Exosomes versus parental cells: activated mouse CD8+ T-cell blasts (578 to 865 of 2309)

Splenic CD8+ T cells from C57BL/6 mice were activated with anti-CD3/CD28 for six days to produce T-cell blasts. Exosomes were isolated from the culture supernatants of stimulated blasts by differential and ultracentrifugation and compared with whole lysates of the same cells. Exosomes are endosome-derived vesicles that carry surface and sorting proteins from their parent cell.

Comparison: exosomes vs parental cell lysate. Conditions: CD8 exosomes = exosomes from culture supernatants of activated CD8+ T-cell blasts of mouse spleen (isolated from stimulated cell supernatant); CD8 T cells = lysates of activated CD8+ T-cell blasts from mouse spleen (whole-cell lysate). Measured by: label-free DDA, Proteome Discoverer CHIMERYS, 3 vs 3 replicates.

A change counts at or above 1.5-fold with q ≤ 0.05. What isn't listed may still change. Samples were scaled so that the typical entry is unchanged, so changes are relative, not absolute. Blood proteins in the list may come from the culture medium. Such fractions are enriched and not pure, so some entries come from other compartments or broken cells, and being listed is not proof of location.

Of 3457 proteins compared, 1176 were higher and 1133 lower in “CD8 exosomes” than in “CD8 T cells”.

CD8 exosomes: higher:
- Cab39	26×
- Glipr1	26×
- Zdhhc20	26×
- Itgb2	26×
- Cd2	26×
- Vamp8	26×
- Slc2a3	25×
- T-cell receptor beta-2 chain C region (P01851)	25×
- Rftn1	25×
- Cd69	25×
- Hras	25×
- Rab14	25×
- Flvcr1	25×
- Alcam	25×
- Cd3g	25×
- Trpv2	25×
- Thy1	24×
- Rras2	24×
- Epb41	24×
- Abcc4	24×
- Slamf7	24×
- Slc3a2	24×
- Ncstn	23×
- Chmp2a	23×
- Flot2	23×
- Cd48	23×
- Brd9	23×
- Sntb2	23×
- Sit1	23×
- Icam2	23×
- Cd3d	23×
- Il2rb	23×
- Yipf3	23×
- Clic4	23×
- Efr3a	22×
- Abi1	22×
- Il17ra	22×
- Usp24	22×
- Araf	21×
- Ltb4r	21×
- Tmem43	21×
- Tmc6	21×
- Csnk1g1	21×
- Ifitm3	21×
- Ccr5	21×
- Itga4	21×
- Abce1	21×
- Atp1b3	21×
- Gnb2	20×
- Gnai3	20×
- Pip5k1a	20×
- Ptp4a2	20×
- Tnfrsf9	20×
- Acbd3	20×
- Cd47	20×
- Golga7	20×
- Vsir	19×
- Klhl6	19×
- Ube2v1	19×
- Notch2	19×
- Nckap1l	19×
- Emb	19×
- Taok3	19×
- Rab8b	19×
- Os9	19×
- Sema4a	19×
- Pecam1	19×
- Scin	18×
- Dlg1	18×
- Cd3e	18×
- Anxa11	18×
- Tnfaip3	18×
- Ist1	18×
- Tnip1	18×
- Msn	18×
- Exoc2	18×
- Cd84	18×
- Lat	18×
- Atp1a1	18×
- Slc7a3	18×
- Gltp	18×
- Anxa6	18×
- Cdk5rap3	18×
- Rock2	17×
- Slc6a9	17×
- Nras	17×
- Ttyh3	17×
- Vps37b	17×
- H2-K1	17×
- Stambpl1	17×
- Ptprc	17×
- Hspa1b	16×
- Itga3	16×
- Thbs1	16×
- Pdcd6ip	16×
- Chmp1b1	16×
- Lrrc57	16×
- Plekho2	16×
- Rap1b	16×
- Slc2a1	16×
- Ppcs	15×
- Sla2	15×
- Havcr2	15×
- Adcy7	15×
- Abtb3	15×
- Nme1	15×
- Tk1	15×
- Ccr4	15×
- Anxa7	15×
- Nherf1	15×
- Jaml	15×
- Brox	15×
- Ezr	15×
- Abcc1	15×
- Gbf1	15×
- Gnai2	15×
- Cpne3	15×
- Tmem30a	14×
- Itgb1	14×
- Gna13	14×
- Dhx30	14×
- Ndfip1	14×
- Ptprcap	14×
- Pacsin2	14×
- Tfrc	14×
- Lck	14×
- Cnp	14×
- Atp2b1	14×
- Ubac2	13×
- H2-Q7	13×
- Qki	13×
- Pag1	13×
- Atp13a3	13×
- Cyfip2	13×
- Tnik	13×
- Micall1	13×
- Adam10	13×
- Mug2	13×
- Abcb1b	13×

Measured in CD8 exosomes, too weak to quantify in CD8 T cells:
- Epha2	3/3 replicates
- Zfand2b	3/3 replicates
- Insr	3/3 replicates
- Tmem168	3/3 replicates
- Rhoq	3/3 replicates

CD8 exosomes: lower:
- Mcmbp	6.6×
- Cox4i1	6.6×
- H1-2	6.6×
- Raly	6.5×
- Dek	6.4×
- Cpsf6	6.3×
- Larp7	6.2×
- Aarsd1	6.1×
- Nhp2	6.1×
- Akr1c13	6.1×
- Usp39	6.1×
- Trip13	6.1×
- Hnrnpa0	6.1×
- Oas3	6×
- Nup133	6×
- Macroh2a1	6×
- Znf207	6×
- Pola1	5.9×
- Kif22	5.9×
- Acin1	5.9×
- Cnbp	5.9×
- Cwc22	5.8×
- Bud23	5.8×
- Polr1a	5.8×
- Gtf2f2	5.8×
- Snw1	5.8×
- Pnkp	5.8×
- Hdgf	5.8×
- Ncbp2	5.8×
- Rrp7a	5.7×
- Mrpl15	5.7×
- Utp3	5.7×
- Mre11	5.7×
- Phb1	5.7×
- Mcm6	5.7×
- Hmgb1	5.7×
- Ncdn	5.6×
- Kif2a	5.6×
- Lsm8	5.6×
- Hnrnpl	5.6×
- Ndufs1	5.6×
- Poldip2	5.5×
- Nasp	5.5×
- Hspe1	5.5×
- Atp2a3	5.5×
- Mthfd1l	5.4×
- Nup50	5.4×
- Atp5mf	5.4×
- Pfdn5	5.4×
- Kbtbd11	5.4×
- Wdr46	5.4×
- Wdr3	5.3×
- Ltn1	5.3×
- Dnajc9	5.3×
- Shmt2	5.3×
- Map1s	5.3×
- Slc25a4	5.3×
- Pitrm1	5.2×
- Ncbp1	5.2×
- Paat	5.2×
- Cbfb	5.2×
- Vps33a	5.1×
- Ppp6r1	5.1×
- Exosc6	5.1×
- Lrrc20	5.1×
- Prpf31	5.1×
- Ncapd2	5.1×
- Sod2	5.1×
- Mtdh	5×
- Nsun2	5×
- Pfdn1	5×
- Atp5pb	5×
- Sf3a2	5×
- Sucla2	5×
- Smchd1	5×
- Phb2	4.9×
- Tor1aip1	4.9×
- Cs	4.9×
- Sytl1	4.9×
- Ap3m1	4.9×
- Slc25a3	4.9×
- Sfpq	4.9×
- Tbl1xr1	4.9×
- Fkbp8	4.9×
- Exosc4	4.9×
- Ncl	4.8×
- G3bp1	4.8×
- Heatr3	4.8×
- Rnf40	4.8×
- Aurkb	4.8×
- Dhx36	4.8×
- Cdk4	4.7×
- Kif23	4.7×
- Alyref	4.7×
- Rbm12	4.7×
- Slc25a12	4.7×
- Rfc1	4.6×
- Edc4	4.6×
- Ppil1	4.6×
- Atp5po	4.6×
- Exosc2	4.6×
- Uggt1	4.6×
- Uqcrfs1	4.5×
- Elac2	4.5×
- Afg3l2	4.5×
- Incenp	4.5×
- Prdx4	4.5×
- Smarce1	4.5×
- Eefsec	4.5×
- Hnrnpc	4.4×
- Zyx	4.4×
- Oat	4.4×
- Nono	4.4×
- Cstf1	4.4×
- Ctnnbl1	4.4×
- Eif2b1	4.4×
- Uba2	4.3×
- Hnrnpa2b1	4.3×
- Smc1a	4.3×
- Snrpa	4.3×
- Nubp2	4.3×
- Eif1ax	4.3×
- Sf3b2	4.3×
- Snu13	4.3×
- Ncor1	4.3×
- Surf6	4.3×
- Ganab	4.3×
- Vdac3	4.3×
- Mcm7	4.3×
- Dcaf13	4.2×
- Rbm8a	4.2×
- Tradd	4.2×
- Dok2	4.2×
- Ilf3	4.2×
- Ngdn	4.2×
- Plrg1	4.2×
- Chrac1	4.2×
- Api5	4.2×
- Runx3	4.2×

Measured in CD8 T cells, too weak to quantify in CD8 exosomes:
- Ddx51	3/3 replicates
- Vps11	3/3 replicates
- Ndufs5	3/3 replicates
- Fkbp15	3/3 replicates
- Prp4k	3/3 replicates